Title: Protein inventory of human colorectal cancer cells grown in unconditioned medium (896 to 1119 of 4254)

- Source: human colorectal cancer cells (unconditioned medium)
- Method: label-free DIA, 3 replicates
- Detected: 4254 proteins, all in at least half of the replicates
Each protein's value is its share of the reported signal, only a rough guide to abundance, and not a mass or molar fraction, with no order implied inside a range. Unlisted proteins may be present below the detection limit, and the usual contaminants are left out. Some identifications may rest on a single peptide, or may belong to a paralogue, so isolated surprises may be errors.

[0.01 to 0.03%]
{"Symbol": "A1L196", "Protein name": "Tubulin beta chain"}
{"Symbol": "A8K586", "Protein name": "AP-3 complex subunit beta"}
{"Symbol": "ABCF1", "Protein name": "ATP-binding cassette sub-family F member 1"}
{"Symbol": "ACAT2", "Protein name": "Acetyl-CoA acetyltransferase, cytosolic"}
{"Symbol": "ADSL", "Protein name": "Adenylosuccinate lyase"}
{"Symbol": "AIMP2", "Protein name": "Aminoacyl tRNA synthase complex-interacting multifunctional protein 2"}
{"Symbol": "AIP", "Protein name": "peptidylprolyl isomerase"}
{"Symbol": "AK1", "Protein name": "Adenylate kinase isoenzyme 1"}
{"Symbol": "AKR1B1", "Protein name": "Aldo-keto reductase family 1 member B1"}
{"Symbol": "ALDH1B1", "Protein name": "Aldehyde dehydrogenase X, mitochondrial"}
{"Symbol": "ALDH7A1", "Protein name": "Alpha-aminoadipic semialdehyde dehydrogenase"}
{"Symbol": "AP1B1", "Protein name": "AP-1 complex subunit beta-1"}
{"Symbol": "AP1G1", "Protein name": "AP-1 complex subunit gamma-1"}
{"Symbol": "AP2M1", "Protein name": "AP-2 complex subunit mu"}
{"Symbol": "ARPC2", "Protein name": "Actin-related protein 2/3 complex subunit 2"}
{"Symbol": "ARPC3", "Protein name": "Actin-related protein 2/3 complex subunit 3"}
{"Symbol": "ATAD3A", "Protein name": "ATPase family AAA domain-containing protein 3A"}
{"Symbol": "ATP1B1", "Protein name": "Sodium/potassium-transporting ATPase subunit beta-1"}
{"Symbol": "ATP1B3", "Protein name": "Sodium/potassium-transporting ATPase subunit beta-3"}
{"Symbol": "ATP6V1A", "Protein name": "V-type proton ATPase catalytic subunit A"}
{"Symbol": "ATP6V1B2", "Protein name": "V-type proton ATPase subunit B, brain isoform"}
{"Symbol": "ATP6V1C1", "Protein name": "V-type proton ATPase subunit C 1"}
{"Symbol": "ATP6V1G1", "Protein name": "V-type proton ATPase subunit G 1"}
{"Symbol": "ATP8", "Protein name": "ATP synthase protein 8"}
{"Symbol": "B2R7V4", "Protein name": "cDNA, FLJ93619, highly similar to Homo sapiens PRP4 pre-mRNA processing factor 4 homolog (yeast) (PRPF4), mRNA"}
{"Symbol": "B4E3P1", "Protein name": "Tropomyosin beta chain"}
{"Symbol": "BAG6", "Protein name": "Large proline-rich protein BAG6"}
{"Symbol": "BLVRA", "Protein name": "Biliverdin reductase A"}
{"Symbol": "BUB3", "Protein name": "Mitotic checkpoint protein BUB3"}
{"Symbol": "C1QBP", "Protein name": "Complement component 1 Q subcomponent-binding protein, mitochondrial"}
{"Symbol": "CA2", "Protein name": "Carbonic anhydrase 2"}
{"Symbol": "CAST", "Protein name": "Calpastatin"}
{"Symbol": "CAT", "Protein name": "Catalase"}
{"Symbol": "CAV1", "Protein name": "Caveolin-1"}
{"Symbol": "CDK9", "Protein name": "Cyclin-dependent kinase 9"}
{"Symbol": "CDV3", "Protein name": "Protein CDV3 homolog"}
{"Symbol": "CFL2", "Protein name": "Cofilin-2"}
{"Symbol": "CHCHD3", "Protein name": "MICOS complex subunit MIC19"}
{"Symbol": "CIAPIN1", "Protein name": "Anamorsin"}
{"Symbol": "CKAP5", "Protein name": "Cytoskeleton-associated protein 5"}
{"Symbol": "CLTB", "Protein name": "Clathrin light chain B"}
{"Symbol": "CMBL", "Protein name": "Carboxymethylenebutenolidase homolog"}
{"Symbol": "CNN2", "Protein name": "Calponin-2"}
{"Symbol": "CNN3", "Protein name": "Calponin-3"}
{"Symbol": "COLGALT1", "Protein name": "Procollagen galactosyltransferase 1"}
{"Symbol": "CORO1B", "Protein name": "Coronin-1B"}
{"Symbol": "CORO1C", "Protein name": "Coronin-1C"}
{"Symbol": "COX6B1", "Protein name": "Cytochrome c oxidase subunit 6B1"}
{"Symbol": "CPSF6", "Protein name": "Cleavage and polyadenylation specificity factor subunit 6"}
{"Symbol": "CSNK2B", "Protein name": "Casein kinase II subunit beta"}
{"Symbol": "CTNNB1", "Protein name": "Catenin beta-1"}
{"Symbol": "CYCS", "Protein name": "Cytochrome c"}
{"Symbol": "DAZAP1", "Protein name": "DAZ-associated protein 1"}
{"Symbol": "DCTPP1", "Protein name": "dCTP pyrophosphatase 1"}
{"Symbol": "DCXR", "Protein name": "L-xylulose reductase"}
{"Symbol": "DDX18", "Protein name": "ATP-dependent RNA helicase DDX18"}
{"Symbol": "DDX19A", "Protein name": "ATP-dependent RNA helicase DDX19A"}
{"Symbol": "DDX46", "Protein name": "Probable ATP-dependent RNA helicase DDX46"}
{"Symbol": "DDX6", "Protein name": "Probable ATP-dependent RNA helicase DDX6"}
{"Symbol": "derp12", "Protein name": "DERP12 (Dermal papilla derived protein 12)"}
{"Symbol": "DHCR24", "Protein name": "Delta(24)-sterol reductase"}
{"Symbol": "DHCR7", "Protein name": "7-dehydrocholesterol reductase"}
{"Symbol": "DIABLO", "Protein name": "Diablo IAP-binding mitochondrial protein"}
{"Symbol": "DKFZp686M0619", "Protein name": "Uncharacterized protein DKFZp686M0619"}
{"Symbol": "DNAJA1", "Protein name": "DnaJ homolog subfamily A member 1"}
{"Symbol": "DNAJB4", "Protein name": "DnaJ homolog subfamily B member 4"}
{"Symbol": "DPP3", "Protein name": "Dipeptidyl peptidase 3"}
{"Symbol": "DRAP1", "Protein name": "Dr1-associated corepressor"}
{"Symbol": "DRG1", "Protein name": "Developmentally-regulated GTP-binding protein 1"}
{"Symbol": "DTYMK", "Protein name": "Thymidylate kinase"}
{"Symbol": "EBNA1BP2", "Protein name": "Probable rRNA-processing protein EBP2"}
{"Symbol": "EDC4", "Protein name": "Enhancer of mRNA-decapping protein 4"}
{"Symbol": "EDF1", "Protein name": "Endothelial differentiation-related factor 1"}
{"Symbol": "EIF2S2", "Protein name": "Eukaryotic translation initiation factor 2 subunit 2"}
{"Symbol": "EIF3D", "Protein name": "Eukaryotic translation initiation factor 3 subunit D"}
{"Symbol": "EIF3M", "Protein name": "Eukaryotic translation initiation factor 3 subunit M"}
{"Symbol": "EIF4A2", "Protein name": "Eukaryotic initiation factor 4A-II"}
{"Symbol": "EMG1", "Protein name": "Ribosomal RNA small subunit methyltransferase NEP1"}
{"Symbol": "ENO2", "Protein name": "Gamma-enolase"}
{"Symbol": "ETF1", "Protein name": "Eukaryotic peptide chain release factor subunit 1"}
{"Symbol": "ETHE1", "Protein name": "Persulfide dioxygenase ETHE1, mitochondrial"}
{"Symbol": "FAT1", "Protein name": "Protocadherin Fat 1"}
{"Symbol": "FDXR", "Protein name": "NADPH:adrenodoxin oxidoreductase, mitochondrial"}
{"Symbol": "FXR1", "Protein name": "RNA-binding protein FXR1"}
{"Symbol": "GDI1", "Protein name": "Rab GDP dissociation inhibitor alpha"}
{"Symbol": "GLRX3", "Protein name": "Glutaredoxin-3"}
{"Symbol": "GNAI1", "Protein name": "Guanine nucleotide-binding protein G(i) subunit alpha-1"}
{"Symbol": "GNPDA1", "Protein name": "Glucosamine-6-phosphate deaminase 1"}
{"Symbol": "GOLM1", "Protein name": "Golgi membrane protein 1"}
{"Symbol": "GPD2", "Protein name": "Glycerol-3-phosphate dehydrogenase, mitochondrial"}
{"Symbol": "GRB2", "Protein name": "Growth factor receptor-bound protein 2"}
{"Symbol": "GSPT1", "Protein name": "Eukaryotic peptide chain release factor GTP-binding subunit ERF3A"}
{"Symbol": "GSS", "Protein name": "Glutathione synthetase"}
{"Symbol": "GTPBP4", "Protein name": "GTP-binding protein 4"}
{"Symbol": "HAT1", "Protein name": "Histone acetyltransferase type B catalytic subunit"}
{"Symbol": "HDHD5", "Protein name": "Haloacid dehalogenase-like hydrolase domain-containing 5"}
{"Symbol": "HEXB", "Protein name": "Beta-hexosaminidase"}
{"Symbol": "HLA-B", "Protein name": "HLA class I histocompatibility antigen, B alpha chain"}
{"Symbol": "HMGA2", "Protein name": "High mobility group protein HMGI-C"}
{"Symbol": "HSD17B4", "Protein name": "Peroxisomal multifunctional enzyme type 2"}
{"Symbol": "IARS1", "Protein name": "Isoleucine--tRNA ligase, cytoplasmic"}
{"Symbol": "IGF2BP2", "Protein name": "Insulin-like growth factor 2 mRNA-binding protein 2"}
{"Symbol": "IPO7", "Protein name": "Importin-7"}
{"Symbol": "ISG15", "Protein name": "Ubiquitin-like protein ISG15"}
{"Symbol": "ISOC1", "Protein name": "Isochorismatase domain-containing protein 1"}
{"Symbol": "ITGB4", "Protein name": "Integrin beta-4"}
{"Symbol": "ITGB6", "Protein name": "Integrin beta-6"}
{"Symbol": "ITPA", "Protein name": "Inosine triphosphate pyrophosphatase"}
{"Symbol": "ITPRID2", "Protein name": "Protein ITPRID2"}
{"Symbol": "LAP3", "Protein name": "Cytosol aminopeptidase"}
{"Symbol": "LARS1", "Protein name": "Leucine--tRNA ligase, cytoplasmic"}
{"Symbol": "LBR", "Protein name": "Delta(14)-sterol reductase LBR"}
{"Symbol": "LETM1", "Protein name": "Mitochondrial proton/calcium exchanger protein"}
{"Symbol": "LGALS3BP", "Protein name": "Galectin-3-binding protein"}
{"Symbol": "LLGL2", "Protein name": "LLGL scribble cell polarity complex component 2"}
{"Symbol": "LONP1", "Protein name": "Lon protease homolog, mitochondrial"}
{"Symbol": "LSM2", "Protein name": "U6 snRNA-associated Sm-like protein LSm2"}
{"Symbol": "LSM3", "Protein name": "U6 snRNA-associated Sm-like protein LSm3"}
{"Symbol": "LUC7L2", "Protein name": "Putative RNA-binding protein Luc7-like 2"}
{"Symbol": "LUC7L3", "Protein name": "Luc7-like protein 3"}
{"Symbol": "LYPLA2", "Protein name": "Acyl-protein thioesterase 2"}
{"Symbol": "MAGOH", "Protein name": "Protein mago nashi homolog"}
{"Symbol": "MARCKS", "Protein name": "Myristoylated alanine-rich C-kinase substrate"}
{"Symbol": "MARS1", "Protein name": "Methionine--tRNA ligase, cytoplasmic"}
{"Symbol": "MCM4", "Protein name": "DNA replication licensing factor MCM4"}
{"Symbol": "MDK", "Protein name": "Midkine"}
{"Symbol": "MKI67", "Protein name": "Proliferation marker protein Ki-67"}
{"Symbol": "MRPL49", "Protein name": "Large ribosomal subunit protein mL49"}
{"Symbol": "MT-CO2", "Protein name": "Cytochrome c oxidase subunit 2"}
{"Symbol": "MTDH", "Protein name": "Protein LYRIC"}
{"Symbol": "MTHFD2", "Protein name": "Bifunctional methylenetetrahydrofolate dehydrogenase/cyclohydrolase, mitochondrial"}
{"Symbol": "MVP", "Protein name": "Major vault protein"}
{"Symbol": "MYBBP1A", "Protein name": "Myb-binding protein 1A"}
{"Symbol": "MYO1C", "Protein name": "Unconventional myosin-Ic"}
{"Symbol": "NAA50", "Protein name": "N-alpha-acetyltransferase 50"}
{"Symbol": "NDUFA4", "Protein name": "Cytochrome c oxidase subunit NDUFA4"}
{"Symbol": "NDUFB11", "Protein name": "NADH dehydrogenase [ubiquinone] 1 beta subcomplex subunit 11, mitochondrial"}
{"Symbol": "NDUFS1", "Protein name": "NADH-ubiquinone oxidoreductase 75 kDa subunit, mitochondrial"}
{"Symbol": "NDUFS3", "Protein name": "NADH dehydrogenase [ubiquinone] iron-sulfur protein 3, mitochondrial"}
{"Symbol": "NIBAN2", "Protein name": "Protein Niban 2"}
{"Symbol": "NPM3", "Protein name": "Nucleoplasmin-3"}
{"Symbol": "NSF", "Protein name": "Vesicle-fusing ATPase"}
{"Symbol": "OCIAD1", "Protein name": "OCIA domain-containing protein 1"}
{"Symbol": "PAPSS1", "Protein name": "Bifunctional 3'-phosphoadenosine 5'-phosphosulfate synthase 1"}
{"Symbol": "PDCD10", "Protein name": "Programmed cell death protein 10"}
{"Symbol": "PES1", "Protein name": "Pescadillo homolog"}
{"Symbol": "PFDN1", "Protein name": "Prefoldin subunit 1"}
{"Symbol": "PGLS", "Protein name": "6-phosphogluconolactonase"}
{"Symbol": "PGM1", "Protein name": "Phosphoglucomutase-1"}
{"Symbol": "PGP", "Protein name": "Glycerol-3-phosphate phosphatase"}
{"Symbol": "PIH1D1", "Protein name": "PIH1 domain-containing protein 1"}
{"Symbol": "PNN", "Protein name": "Pinin"}
{"Symbol": "POLR2C", "Protein name": "DNA-directed RNA polymerase II subunit RPB3"}
{"Symbol": "PPAN", "Protein name": "Suppressor of SWI4 1 homolog"}
{"Symbol": "PPAT", "Protein name": "Amidophosphoribosyltransferase"}
{"Symbol": "PPM1G", "Protein name": "Protein phosphatase 1G"}
{"Symbol": "PPP1CA", "Protein name": "Serine/threonine-protein phosphatase PP1-alpha catalytic subunit"}
{"Symbol": "PPP1CB", "Protein name": "Serine/threonine-protein phosphatase PP1-beta catalytic subunit"}
{"Symbol": "PREP", "Protein name": "Prolyl endopeptidase"}
{"Symbol": "PRKAR1A", "Protein name": "cAMP-dependent protein kinase type I-alpha regulatory subunit"}
{"Symbol": "PRKD2", "Protein name": "Serine/threonine-protein kinase D2"}
{"Symbol": "PRMT5", "Protein name": "Protein arginine N-methyltransferase 5"}
{"Symbol": "PRPS2", "Protein name": "Ribose-phosphate pyrophosphokinase 2"}
{"Symbol": "PSMB7", "Protein name": "Proteasome subunit beta type-7"}
{"Symbol": "PSMC6", "Protein name": "26S proteasome regulatory subunit 10B"}
{"Symbol": "PSMD6", "Protein name": "26S proteasome non-ATPase regulatory subunit 6"}
{"Symbol": "PTK7", "Protein name": "Inactive tyrosine-protein kinase 7"}
{"Symbol": "PTPN11", "Protein name": "Tyrosine-protein phosphatase non-receptor type 11"}
{"Symbol": "Q53FE1", "Protein name": "ATP synthase subunit f, mitochondrial"}
{"Symbol": "Q53FE8", "Protein name": "NSFL1 cofactor p47"}
{"Symbol": "RAB10", "Protein name": "Ras-related protein Rab-10"}
{"Symbol": "RAB2A", "Protein name": "Ras-related protein Rab-2A"}
{"Symbol": "RAC2", "Protein name": "Ras-related C3 botulinum toxin substrate 2"}
{"Symbol": "RANGAP1", "Protein name": "Ran GTPase-activating protein 1"}
{"Symbol": "RBM39", "Protein name": "RNA-binding protein 39"}
{"Symbol": "RBX1", "Protein name": "E3 ubiquitin-protein ligase RBX1"}
{"Symbol": "REXO2", "Protein name": "Oligoribonuclease, mitochondrial"}
{"Symbol": "RFC2", "Protein name": "Replication factor C subunit 2"}
{"Symbol": "RPA2", "Protein name": "Replication protein A 32 kDa subunit"}
{"Symbol": "RRBP1", "Protein name": "Ribosome-binding protein 1"}
{"Symbol": "RRS1", "Protein name": "Ribosome biogenesis regulatory protein homolog"}
{"Symbol": "RTCB", "Protein name": "RNA-splicing ligase RtcB homolog"}
{"Symbol": "S100A16", "Protein name": "Protein S100-A16"}
{"Symbol": "SERPINB9", "Protein name": "Serpin B9"}
{"Symbol": "SF3A3", "Protein name": "Splicing factor 3A subunit 3"}
{"Symbol": "SF3B6", "Protein name": "Splicing factor 3B subunit 6"}
{"Symbol": "SLC1A5", "Protein name": "Neutral amino acid transporter B(0)"}
{"Symbol": "SMS", "Protein name": "Spermine synthase"}
{"Symbol": "SNRNP200", "Protein name": "U5 small nuclear ribonucleoprotein 200 kDa helicase"}
{"Symbol": "SNRPB/SNRPN", "Protein name": "Small nuclear ribonucleoprotein-associated proteins B and B'"}
{"Symbol": "SNRPE", "Protein name": "Small nuclear ribonucleoprotein E"}
{"Symbol": "SNX2", "Protein name": "Sorting nexin-2"}
{"Symbol": "SNX3", "Protein name": "Sorting nexin-3"}
{"Symbol": "SPCS3", "Protein name": "Signal peptidase complex subunit 3"}
{"Symbol": "SPR", "Protein name": "Sepiapterin reductase"}
{"Symbol": "SRP14", "Protein name": "Signal recognition particle 14 kDa protein"}
{"Symbol": "SRSF11", "Protein name": "Serine/arginine-rich splicing factor 11"}
{"Symbol": "STAU1", "Protein name": "Double-stranded RNA-binding protein Staufen homolog 1"}
{"Symbol": "STK39", "Protein name": "non-specific serine/threonine protein kinase"}
{"Symbol": "STRAP", "Protein name": "Serine-threonine kinase receptor-associated protein"}
{"Symbol": "SUCLG2", "Protein name": "Succinate--CoA ligase [GDP-forming] subunit beta, mitochondrial"}
{"Symbol": "SURF4", "Protein name": "Surfeit locus protein 4"}
{"Symbol": "TBCB", "Protein name": "Tubulin-folding cofactor B"}
{"Symbol": "TCEA1", "Protein name": "Transcription elongation factor A protein 1"}
{"Symbol": "TLN1", "Protein name": "Talin-1"}
{"Symbol": "TLN2", "Protein name": "Talin-2"}
{"Symbol": "TMED10", "Protein name": "Transmembrane emp24 domain-containing protein 10"}
{"Symbol": "TMEM33", "Protein name": "Transmembrane protein 33"}
{"Symbol": "TNPO1", "Protein name": "Transportin-1"}
{"Symbol": "TOMM40", "Protein name": "Mitochondrial import receptor subunit TOM40 homolog"}
{"Symbol": "TRMT10C", "Protein name": "tRNA methyltransferase 10 homolog C"}
{"Symbol": "TUBB6", "Protein name": "Tubulin beta-6 chain"}
{"Symbol": "UBLCP1", "Protein name": "Ubiquitin-like domain-containing CTD phosphatase 1"}
{"Symbol": "UBQLN2", "Protein name": "Ubiquilin-2"}
{"Symbol": "UBXN1", "Protein name": "UBX domain-containing protein 1"}
{"Symbol": "UFD1", "Protein name": "Ubiquitin recognition factor in ER-associated degradation protein 1"}
{"Symbol": "UGP2", "Protein name": "UTP--glucose-1-phosphate uridylyltransferase"}
{"Symbol": "UNC45A", "Protein name": "Protein unc-45 homolog A"}
{"Symbol": "USO1", "Protein name": "General vesicular transport factor p115"}
{"Symbol": "USP14", "Protein name": "Ubiquitin carboxyl-terminal hydrolase 14"}
{"Symbol": "VPS26A", "Protein name": "Vacuolar protein sorting-associated protein 26A"}
{"Symbol": "VPS29", "Protein name": "Vacuolar protein sorting-associated protein 29"}
{"Symbol": "WDR81", "Protein name": "WD repeat-containing protein 81"}
{"Symbol": "XPO1", "Protein name": "Exportin-1"}